## LOX6, Lipoxygenase 6, chloroplastic, Arabidopsis thaliana

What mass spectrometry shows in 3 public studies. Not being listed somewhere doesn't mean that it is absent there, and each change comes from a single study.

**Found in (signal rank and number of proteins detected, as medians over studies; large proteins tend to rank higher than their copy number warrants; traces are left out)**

- leaf epidermis (Arabidopsis thaliana with Fusarium graminearum) — #1800 of 3600 (1 study)
- leaf epidermis — #1900 of 3700 (1 study)
- leaf — #2400 of 4300 (1 study)
- whole plant — #5100 of 10000 (1 study)